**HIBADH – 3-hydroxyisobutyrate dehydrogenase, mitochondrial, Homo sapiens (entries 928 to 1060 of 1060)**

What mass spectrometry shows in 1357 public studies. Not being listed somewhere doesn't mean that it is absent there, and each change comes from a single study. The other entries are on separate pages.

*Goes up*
- human LNCaP prostate cancer cells vs human RWPE-1 benign prostate epithelial cells; LNCaP prostate cancer cells vs benign RWPE-1 cells, both in MEM: 2.1-fold (n=3)
- human LNCaP cells; compound T (48 h) vs DMSO: 1.7-fold (n=3)
- formalin-fixed paraffin-embedded non-small cell lung cancer tissue; lung adenocarcinoma vs squamous cell carcinoma: 1.5-fold (n=14)
- monocyte-derived myeloid cells from healthy human blood donors vs monocytes from healthy human blood donors; M2 macrophages vs monocytes: 2-fold (n=3)
- human MCF7 breast cancer cells; STARD7 shRNA knockdown vs control shRNA: 1.5-fold (n=3)
- human MCF7 breast cancer cells; long-term estrogen-deprived (LTED) vs parental, both serum-starved and unstimulated: 2.8-fold (n=3)
- human MCF7 breast cancer cells; long-term estrogen-deprived (LTED) cells in their own estrogen-free medium vs parental cells in normal medium: 3-fold (n=3)
- human MCF7 breast cancer cells; long-term estrogen deprivation vs parental regular medium: 3.6-fold (n=3)
- serum-free culture medium of human MDA-MB-231 breast cancer cells; palbociclib (7 days) vs DMSO: 1.4-fold (n=3)
- human MDA-MB-231 triple-negative breast cancer cells; radioresistant vs parental (radiosensitive): 2.6-fold (n=3)
- human mesenchymal stem cells during induced adipogenic differentiation; day 2 vs day 0 of adipogenic induction, no inhibitor: 2.1-fold (n=3)
- human MHH-ES-1 Ewing sarcoma cells with doxycycline-inducible EWSR1-FLI1 shRNA; doxycycline-induced EWSR1-FLI1 knockdown vs untreated: 2-fold (n=3)
- human MM.1S multiple myeloma cells; E14 (1 µM, 18 h) vs DMSO: 2.1-fold (n=4)
- human MOLM-14 acute myeloid leukemia cells; 100 nM crenolanib vs DMSO control: 1.6-fold (n=3)
- human MOLM-14 acute myeloid leukemia cells; crenolanib plus HPI-1 combination vs DMSO control: 1.4-fold (n=3)
- surface proteins of human monocyte-derived macrophages differentiated in culture from CD14+ blood monocytes; interleukin-4 (M2a polarisation) vs M-CSF-only control: 2-fold (n=2)
- primary human myotubes differentiated in culture from skeletal muscle myoblasts in serum-free medium; day 10 vs day 1 of differentiation, without IGF1: 1.6-fold (n=4)
- primary human myotubes differentiated in culture from skeletal muscle myoblasts in serum-free medium; day 10 vs day 1 of differentiation, with IGF1: 2.3-fold (n=4)
- human NB1 neuroblastoma cells; ALKAL2 with lorlatinib vs ALKAL2 alone, 24 h: 1.4-fold (n=2)
- human OCI-Ly18 diffuse large B cell lymphoma cells; DOT1L inhibitor plus EZH2 inhibitor vs DMSO: 1.6-fold (n=4)
- human PANC-1 pancreatic cancer cells; PRLX-93936 (500 nM, 10 h) vs DMSO: 1.6-fold (n=3)
- human PANC-1 pancreatic cancer cells; RMC-7977 (168 h) vs DMSO: 1.7-fold (n=3)
- human PaTu-8902 pancreatic cancer cells; 500 nM brequinar (7 days) vs DMSO: 1.6-fold (n=3)
- human PaTu-8902 pancreatic cancer cells; 5 uM brequinar (7 days) vs DMSO: 1.6-fold (n=3)
- human PaTu-8988T pancreatic cancer cells; 5 uM brequinar (24 h) vs DMSO: 1.4-fold (n=3)
- human PC-3 prostate cancer cells; long-term zinc treatment vs untreated: 1.6-fold (n=3)
- human PC3 prostate cancer cells vs human RWPE-1 benign prostate epithelial cells; PC3 prostate cancer cells vs benign RWPE-1 cells, both in MEM: 1.9-fold (n=3)
- human PC3 cells; compound T (48 h) vs DMSO: 1.8-fold (n=3)
- human RD embryonal rhabdomyosarcoma cells; STAU1 knockdown vs control: 1.5-fold (n=3)
- human RD-ES Ewing sarcoma cells with doxycycline-inducible EWSR1-FLI1 shRNA; doxycycline-induced EWSR1-FLI1 knockdown vs untreated: 1.7-fold (n=3)
- human ReNcell neural stem cells differentiated into neurons; day 8 vs day 0 of neuronal induction, 2D culture: 2.3-fold (n=2)
- human ReNcell neural stem cells differentiated into neurons; day 18 vs day 0 of neuronal induction, 2D culture: 2.6-fold (n=2)
- human ReNcell neural stem cells differentiated into neurons; day 3 vs day 0 of neuronal induction, 3D culture: 2-fold (n=2)
- human ReNcell neural stem cells differentiated into neurons; day 8 vs day 0 of neuronal induction, 3D culture: 2.4-fold (n=2)
- human ReNcell neural stem cells differentiated into neurons; day 18 vs day 0 of neuronal induction, 3D culture: 2.4-fold (n=2)
- human RPE1 cells arrested in G1 with palbociclib; palbociclib 6 days vs 2 days: 1.4-fold (n=3)
- in vitro differentiated human SGBS adipocytes; 10 µM TBBPS vs DMSO (8 days): 1.7-fold (n=4)
- human SH-SY5Y neuroblastoma cells; retinoic acid (7 days) vs vehicle: 1.6-fold (n=3)
- human SH-SY5Y neuroblastoma cells; retinoic acid in 10% FBS for 6 days vs undifferentiated: 2.2-fold (n=3)
- human SH-SY5Y neuroblastoma cells; retinoic acid then retinoic acid plus TPA in 10% FBS for 6 days vs undifferentiated: 1.9-fold (n=3)
- human SH-SY5Y neuroblastoma cells; differentiation for 10 days vs undifferentiated, wild type: 3-fold (n=3)
- vastus lateralis skeletal muscle of adult women; long-term endurance training vs untrained, in women: 1.5-fold (n=8)
- human SK-ES-1 Ewing sarcoma cells with doxycycline-inducible EWSR1-FLI1 shRNA; doxycycline-induced EWSR1-FLI1 knockdown vs untreated: 1.7-fold (n=3)
- human SU-DHL-6 diffuse large B cell lymphoma cells; DOT1L inhibitor plus EZH2 inhibitor vs DMSO: 1.8-fold (n=4)
- patient-derived SU-DIPGXIII diffuse midline glioma cells; FB23-2 (8 µM, 24 h) vs DMSO: 3.7-fold (n=3)
- human SUM159 breast cancer cells; MZ1-resistant vs parental: 1.5-fold (n=4)
- post-mortem middle temporal lobe grey matter from human donors; early-onset Alzheimer's disease vs age-matched cognitively unimpaired younger controls: 2-fold (n=11)
- PMA-differentiated human THP-1 macrophages; MVA infection (12 h) vs mock-infected (12 h): 1.5-fold (n=2)
- PMA-differentiated human THP-1 macrophages; MVA infection with cytosine arabinoside (12 h) vs mock-infected (12 h): 1.4-fold (n=2)
- PMA-differentiated human THP-1 macrophages vs human THP-1 cells; PMA-differentiated M0 macrophages vs undifferentiated THP-1 monocytes: 2.2-fold (n=3)
- human naive pluripotent stem cells differentiated in 2D culture toward trophectoderm; 2% DMSO vs N2B27 medium without DMSO: 1.9-fold
- chromatin fraction of human U2OS cells; H2O2 (20 min) vs untreated: 1.9-fold (n=4)
- human U937 promonocytic cells; DON vs untreated: 1.3-fold (n=3)
- human U937 promonocytic cells; DON plus prostratin vs untreated: 1.4-fold (n=3)
- human WaGa Merkel cell carcinoma cells; TA shRNA knockdown vs no knockdown, both with doxycycline for 9 days: 1.5-fold (n=3)
- human WaGa Merkel cell carcinoma cells; TA shRNA knockdown vs wild type (10 days): 1.6-fold (n=3)

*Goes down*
- primary B cells isolated from human peripheral blood and cultured; EBV infection (2 days) vs uninfected: 1.9-fold (n=3)
- primary B cells isolated from human peripheral blood and cultured; EBV infection (4 days) vs uninfected: 2.4-fold (n=3)
- primary B cells isolated from human peripheral blood and cultured; EBV infection (7 days) vs uninfected: 2.1-fold (n=3)
- human BT-549 breast cancer cells vs human MCF-10A breast epithelial cells; BT-549 triple-negative breast cancer cells vs non-tumorigenic MCF-10A cells: 2.7-fold (n=9)
- human Caki-1 clear cell renal carcinoma cells; ERRα shRNA knockdown vs control shRNA: 3.3-fold (n=3)
- primary chronic lymphocytic leukemia B cells from peripheral blood of patients, cultured ex vivo; 96 h after BCR stimulation vs before stimulation: 1.6-fold (n=6)
- human HCT116 colorectal cancer cells; BRG1 knockout after 8 months vs early time point: 1.7-fold (n=2)
- human HEK293T cells; MLN4924 vs DMSO in complete medium: 1.7-fold (n=4)
- human HEK293T cells; MLN4924 vs DMSO in cysteine-free medium: 1.7-fold (n=4)
- immature hepatocytes (day 16 of differentiation) derived from human embryonic stem cells; HNF4A DNA-binding domain deletion vs wild type, at day 16: 2.1-fold (n=4)
- human induced pluripotent stem cells 201B7 vs human dermal fibroblasts HDF1388 in culture; iPSC 201B7 vs parental dermal fibroblasts: 2.3-fold (n=3)
- laser-microdissected inner epidermis (excluding stratum corneum) of human skin biopsies; lesional vs non-lesional skin of psoriasis patients: 1.5-fold (n=8)
- human induced pluripotent stem cells differentiated into keratinocytes in culture; passage 0 vs day 17 of differentiation: 2.3-fold (n=5)
- human Ff-I01 iPSCs differentiated into hepatocyte-like cells in 2D culture; day 4 of differentiation vs day 0 iPSCs: 1.7-fold (n=2)
- human K029A melanoma cells; chronic BRAF-inhibitor resistant vs parental, both DMSO-treated: 2-fold (n=3)
- lysosomes isolated by Lyso-IP from human K562 CRISPRi cells (total lysosomal extract); MYLIP knockdown vs non-targeting control: 1.3-fold (n=3)
- liver tissue from patients with hepatocellular carcinoma; hepatocellular carcinoma tumor vs adjacent non-tumor tissue: 2.6-fold (n=124)
- liver tissue of hepatocellular carcinoma patients; hepatocellular carcinoma tumor vs matched adjacent non-tumor tissue: 2.3-fold (n=8)
- formalin-fixed paraffin-embedded liver tissue from patients with hepatocellular carcinoma; lymphocyte-rich hepatocellular carcinoma vs adjacent normal tissue: 1.9-fold (n=13)
- RIPA-soluble protein fraction of human liver tissue; severe alcohol-related hepatitis vs healthy liver: 2-fold (n=11)
- RIPA-soluble protein fraction of human liver tissue; alcohol-related cirrhosis vs healthy liver: 1.8-fold (n=11)
- RIPA-insoluble protein fraction of human liver tissue; severe alcohol-related hepatitis vs healthy liver: 2.7-fold (n=11)
- human LM3 hepatocellular carcinoma cells; MALAT1 knockdown vs negative control: 1.5-fold (n=3)
- early-stage non-small cell lung cancer tumours; squamous cell carcinoma vs adenocarcinoma: 1.5-fold (n=32)
- early-stage non-small cell lung cancer tumours; large cell neuroendocrine carcinoma vs adenocarcinoma: 1.7-fold (n=10)
- primary non-small cell lung tumours from patients; squamous cell carcinoma vs adenocarcinoma: 1.5-fold (n=24)
- human MDA-MB-231 triple-negative breast cancer cells; TR-57 (150 nM, 48 h) vs DMSO vehicle: 4.1-fold (n=11)
- WHO grade I meningioma tumour tissue from patients; formalin-fixed paraffin-embedded vs fresh frozen preservation: 2.2-fold (n=8)
- human NCI-H929 multiple myeloma cells; KANSL2 overexpression vs empty-vector control: 1.4-fold (n=4)
- formalin-fixed paraffin-embedded pancreas tissue from people; pancreatic ductal adenocarcinoma vs normal: 1.5-fold (n=9)
- human induced pluripotent stem cell-derived retinal pigment epithelium monolayers; 48 h after enzymatic dissociation vs undissociated monolayer: 1.8-fold (n=3)
- human SK-BR-3 breast cancer cells; lapatinib plus human serum vs lapatinib alone: 1.5-fold (n=2)
- sonicate fluid from arthroplasty components removed at revision surgery from people; periprosthetic joint infection vs non-infectious arthroplasty failure: 2.3-fold (n=24)
- human U-2 OS osteosarcoma cells; 32 °C vs 37 °C in CPSF6 knockdown cells: 1.7-fold (n=4)

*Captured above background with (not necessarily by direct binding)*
- anti-FLAG pull-downs from human 293 cells transfected with FLAG-AK2 vs anti-FLAG pull-downs from human 293 cells transfected with empty vector; FLAG-AK2 pull-down vs empty vector pull-down, both SDA crosslinked in cells: 2.2-fold (n=3)
- human cerebrospinal fluid peptides in the flow-through of mixed-mode anion exchange glycopeptide enrichment; nanoparticle set B enrichment vs no nanoparticles: quantified only in Nanoparticle B (n=2)
- anti-FLAG pull-downs from human cultured cells; COX4-Flag pull-down vs COA7 knockout control: 2.7-fold (n=3)
- antibody-guided proximity-labeling pull-downs from human HEK293T cells; anti-SSBP1 antibody vs control IgG: quantified only in SSBP1 antibody (n=3)
- antibody-guided proximity-labeling pull-downs from human HEK293T cells; anti-TOMM20 antibody vs control IgG: 18-fold (n=3)
- anti-His pull-downs from human HEK293T Flp-In T-REx cells after DSP cross-linking and digitonin lysis; AFG3L2-His pull-down vs cells without His-tagged bait: 2.7-fold (n=4)
- anti-His pull-downs from human HEK293T Flp-In T-REx cells after DSP cross-linking and digitonin lysis; AFG3L2 E408Q-His pull-down vs cells without His-tagged bait: 3-fold (n=4)
- streptavidin pull-downs of cell-surface proximity-labelled human MEL562 melanoma cells; TLR7 probe vs IgG control: quantified only in TLR7 probe (n=3)
- primary high-grade serous ovarian cancer cells derived from patient ascites and cultured ex vivo; 3D spheres enriched for cancer stem cells vs adherent 2D culture: 2-fold (n=10)

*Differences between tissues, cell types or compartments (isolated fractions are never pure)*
- Homo sapiens; embryonal carcinoma cells vs foreskin fibroblasts: 3.6-fold lower (n=3)
- Homo sapiens A549 cells; late vs early endosomes, infected without amphotericin B: 2.7-fold higher (n=3)
- Homo sapiens; primary adipocytes vs stromal vascular fraction: 2.9-fold higher (n=7)
- extracellular vesicles isolated by density gradient from postmortem brain tissue of individuals with Alzheimer's disease; density fraction 4 (endo-lysosomal-enriched EVs) vs fraction 1 (plasma membrane-enriched EVs): 2.3-fold lower (n=8)
- extracellular vesicles isolated by density gradient from postmortem brain tissue of individuals with Alzheimer's disease; density fraction 7 (mitochondria-enriched EVs) vs fraction 4 (endo-lysosomal-enriched EVs): 2.4-fold higher (n=8)
- archival FFPE triple-negative breast cancer tissue, laser-microdissected cellular neighborhoods; immune-enriched vs tumor-enriched cellular neighborhood: 2-fold lower (n=4)
- Homo sapiens CD4+ T cells; membrane/organelle fraction vs cytosol, resting cells: 4.7-fold higher (n=3)
- cortical brain tissue of healthy adult humans; isolated cerebral vessels vs bulk cortical tissue: 1.8-fold higher (n=4)
- Homo sapiens; embryonic stem cells vs foreskin fibroblasts: 2.6-fold lower (n=3)
- laser-microdissected epithelial cells from human fallopian tube lesions and high-grade serous carcinoma; FOXJ1-positive vs FOXJ1-negative epithelium: 1.5-fold higher (n=25)
- Homo sapiens; fibroblasts vs embryonic stem cells: 1.9-fold higher (n=3)
- Homo sapiens; foreskin fibroblasts vs H9 embryonic stem cells: 1.5-fold higher (n=3)
- Homo sapiens; foreskin fibroblasts vs HS980 embryonic stem cells: 2.3-fold higher (n=3)
- Homo sapiens foreskin fibroblasts; nuclear vs cytoplasmic fraction, mock-infected: 8.8-fold lower (n=3)
- Homo sapiens plasma membrane; HBMEC/ciB vs hCMEC/D3 plasma membrane: 2.2-fold lower (n=3)
- Homo sapiens HEK293F cells; nuclear fraction vs cytoplasmic fraction: quantified only in cytoplasm input (n=4)
- human HEK293T cells expressing cleavable epitope-tagged SEC61b; microsomes vs cell lysate: 3.4-fold lower (n=3)
- Homo sapiens; hepatic stellate cells vs hepatocytes: 15-fold lower (n=3)
- Homo sapiens; HepG2 cells vs PH5CH hepatocytes: 2.4-fold higher (n=3)
- Homo sapiens; HLE cells vs PH5CH hepatocytes: 1.9-fold lower (n=3)
- Homo sapiens; HT-29 cells vs iPSCs: 2.8-fold higher (n=3)
- Homo sapiens; Huh-7 Lunet hepatoma cells vs HEK293 cells: 1.9-fold higher (n=4)
- Homo sapiens; HUVECs vs iPSCs: 2.1-fold higher (n=3)
- Homo sapiens; KURAMOCHI vs NIHOVCAR3 cells: 6.5-fold higher (n=6)
- Homo sapiens; KURAMOCHI vs CAOV3 cells: 3.6-fold higher (n=6)
- Homo sapiens; liver sinusoidal endothelial cells vs hepatocytes: 43-fold lower (n=3)
- Homo sapiens; MCF-7 vs HEK293 cells: 3-fold higher (n=3)
- extracellular vesicles from human MDA-MB-231 breast cancer cells; MoVes vs small EVs: 41-fold higher (n=3)
- Homo sapiens; monocytes vs CD8+ T cells: 2.7-fold lower (n=4)
- human neural stem cells; nucleus vs whole cell input: 3.9-fold lower (n=4)
- human neural stem cells; nucleus vs cytosol: 4.6-fold lower (n=4)
- Homo sapiens; PC3 vs 22RV1 cells, both vehicle controls in full medium: 2.9-fold lower (n=2)
- Homo sapiens; SCC-25 cells vs HSC-6 cells: 2.1-fold lower (n=3)
- Homo sapiens trophectoderm stem cells; extracellular vesicles vs whole cell lysate: 2.9-fold lower (n=6)